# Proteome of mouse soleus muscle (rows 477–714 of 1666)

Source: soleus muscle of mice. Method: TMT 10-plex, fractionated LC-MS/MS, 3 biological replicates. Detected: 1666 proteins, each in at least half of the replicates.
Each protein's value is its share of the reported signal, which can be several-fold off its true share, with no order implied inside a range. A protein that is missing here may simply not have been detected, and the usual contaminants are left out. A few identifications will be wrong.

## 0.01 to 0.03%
Abce1 [P61222]; Abhd11 [Q8K4F5]; Acad8 [Q9D7B6]; Acot13 [Q9CQR4]; Acot2 [Q9QYR9]; Acox1 [Q9R0H0]; Actr2 [P61161]; Adprhl1 [Q8BGK2]; Agpat3 [Q9D517]; Aimp1 [P31230]; Ak3 [Q9WTP7]; Akr1a1 [Q9JII6]; Angptl7 [Q8R1Q3]; Anxa7 [Q07076]; Apoa4 [P06728]; Atad1 [Q9D5T0]; Atic [Q9CWJ9]; Atl2 [Q6PA06]; Atp2a2 [O55143]; Atp5mf [P56135]; Auh [Q9JLZ3]; Bcat2 [O35855]; Cacna1s [Q02789]; Cand2 [Q6ZQ73].
Canx [P35564]; Cap2 [Q9CYT6]; Capn1 [O35350]; Capn2 [O08529]; Cast [P51125]; Cav3 [P51637]; Cavin4 [A2AMM0]; Cbr1 [P48758]; Cct2 [P80314]; Cct3 [P80318]; Cct4 [P80315]; Cct5 [P80316]; Cct6a [P80317]; Cdc42 [P60766]; Ces1c [P23953]; Chchd2 [Q9D1L0]; Cilp [Q66K08]; Cilp2 [D3Z7H8]; Ckb [Q04447]; Clip1 [Q922J3]; Cltb [Q6IRU5]; Clybl [Q8R4N0]; Cmbl [Q8R1G2]; Cndp2 [Q9D1A2].
Col4a2 [P08122]; Coq6 [Q8R1S0]; Csrp1 [P97315]; Cstb [Q62426]; Ctsb [P10605]; Ctsd [P18242]; Cyb5r3 [Q9DCN2]; Dars1 [Q922B2]; Dcun1d2 [Q8BZJ7]; Ddx39b [Q9Z1N5]; Ddx3x [Q62167]; Dhrs7c [Q8CHS7]; Dnaja2 [Q9QYJ0]; Dpp3 [Q99KK7]; Dpt [Q9QZZ6]; Dstn [Q9R0P5]; Dtna [Q9D2N4]; Eef1b [O70251]; Eef1d [P57776]; Ehd1 [Q9WVK4]; Eif3a [P23116]; Eif3j2 [Q66JS6]; Eif4b [Q8BGD9]; Eif4g1 [Q6NZJ6].
Eif4h [Q9WUK2]; Elob [P62869]; Eloc [P83940]; Eml1 [Q05BC3]; Epdr1 [Q99M71]; Esd [Q9R0P3]; F13a1 [Q8BH61]; Fdx1 [P46656]; Fga [E9PV24]; Fxr1 [Q61584]; Gars1 [Q9CZD3]; Gart [Q64737]; Glod4 [Q9CPV4]; Glrx3 [Q9CQM9]; Glrx5 [Q80Y14]; Gmpr [Q9DCZ1]; Gpd2 [Q64521]; Gpx3 [P46412]; Gpx4 [O70325]; Gsta4 [P24472]; Gstk1 [Q9DCM2]; Gstm5 [P48774]; Hagh [Q99KB8]; Hhatl [Q9D1G3].
Hibadh [Q99L13]; Hint1 [P70349]; Hint2 [Q9D0S9]; Hnrnpa3 [Q8BG05]; Hnrnpl [Q8R081]; Hsd17b10 [O08756]; Hsp90aa1 [P07901]; Ilk [O55222]; Inmt [P40936]; Ipo5 [Q8BKC5]; Jsrp1 [Q3MI48]; Kera [O35367]; Kpnb1 [P70168]; Lama4 [P97927]; Lap3 [Q9CPY7]; Lims1 [Q99JW4]; Lta4h [P24527]; Lypla1 [P97823]; Mapk12 [O08911]; Mavs [Q8VCF0]; Me1 [P06801]; Micos13 [Q8R404]; Mpc1 [P63030]; Mpz [P27573].
Mtarc2 [Q922Q1]; Mtch2 [Q791V5]; Mtnd1 [P03888]; Myo1c [Q9WTI7]; Mypn [Q5DTJ9]; Ndufa11 [Q9D8B4]; Ndufb1 [P0DN34]; Ndufb4 [Q9CQC7]; Nebl [Q9DC07]; Nexn [Q7TPW1]; Npm1 [Q61937]; Nt5c3a [Q9D020]; Oplah [Q8K010]; Padi2 [Q08642]; Pc [Q05920]; Pcbp1 [P60335]; Pcca [Q91ZA3]; Pccb [Q99MN9]; Pdcd6ip [Q9WU78]; Pdia6 [Q922R8]; Pdk2 [Q9JK42]; Pdp1 [Q3UV70]; Pfn1 [P62962]; Pfn2 [Q9JJV2].
Pgd [Q9DCD0]; Phka1 [P18826]; Phpt1 [Q9DAK9]; Postn [Q62009]; Ppib [P24369]; Ppp2r2a [Q6P1F6]; Prep [Q9QUR6]; Prkar1a [Q9DBC7]; Prph [P15331]; Psma1 [Q9R1P4]; Psma6 [Q9QUM9]; Psma7 [Q9Z2U0]; Psmb1 [O09061]; Psmb7 [P70195]; Psmc2 [P46471]; Psmc3 [O88685]; Psmc4 [P54775]; Psmc5 [P62196]; Psmc6 [P62334]; Psmd1 [Q3TXS7]; Psmd11 [Q8BG32]; Psmd2 [Q8VDM4]; Psmd3 [P14685]; Psmd6 [Q99JI4].
Ptges2 [Q8BWM0]; Qdpr [Q8BVI4]; Rab10 [P61027]; Rab11b [P46638]; Rab14 [Q91V41]; Rab18 [P35293]; Rab1a [P62821]; Rab7a [P51150]; Rac1 [P63001]; Rad23a [P54726]; Rars1 [Q9D0I9]; Rbmx [Q9WV02]; Reep5 [Q60870]; Rpl10 [Q6ZWV3]; Rpl10a [P53026]; Rpl11 [Q9CXW4]; Rpl12 [P35979]; Rpl18 [P35980]; Rpl19 [P84099]; Rpl23a [P62751]; Rpl24 [Q8BP67]; Rpl26 [P61255]; Rpl27 [P61358]; Rpl29 [P47915].
Rpl30 [P62889]; Rpl37 [Q9D823]; Rpl7 [P14148]; Rpl8 [P62918]; Rpn1 [Q91YQ5]; Rps13 [P62301]; Rps18 [P62270]; Rps21 [Q9CQR2]; Rps5 [P97461]; Rps6 [P62754]; Rps7 [P62082]; Rpsa [P14206]; Rrbp1 [Q99PL5]; Rsu1 [Q01730]; Rtcb [Q99LF4]; S100a11 [P50543]; Serpina1b [P22599]; Serpinf1 [P97298]; Sgcd [P82347]; Smtnl1 [Q99LM3]; Srsf3 [P84104]; Stac3 [Q8BZ71]; Suclg2 [Q9Z2I8]; Tardbp [Q921F2].
Tecr [Q9CY27]; Tfam [P40630]; Thop1 [Q8C1A5]; Tkt [P40142]; Tln2 [Q71LX4]; Tmem109 [Q3UBX0]; Tmem38a [Q3TMP8]; Tnnt3 [Q9QZ47]; Tomm70 [Q9CZW5]; Tpp2 [Q64514]; Trap1 [Q9CQN1]; Tuba1b [P05213]; Twf2 [Q9Z0P5]; Txnrd1 [Q9JMH6]; Ube2m [P61082]; Ube2n [P61089]; Uchl1 [Q9R0P9]; Vapb [Q9QY76]; Vps35 [Q9EQH3]; Vwa5a [Q99KC8]; Yars1 [Q91WQ3]; Ykt6 [Q9CQW1].